== NCU04569, 5-oxoprolinase in Neurospora crassa ==

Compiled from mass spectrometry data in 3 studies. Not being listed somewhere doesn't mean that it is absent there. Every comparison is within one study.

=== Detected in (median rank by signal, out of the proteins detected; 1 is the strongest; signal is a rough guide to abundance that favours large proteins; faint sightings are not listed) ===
  mycelium | no. 75 of 3600 (1 study)
  cultured cells | no. 240 of 3200 (2 studies, 99 to 380)
  conidia | no. 400 of 3600 (1 study)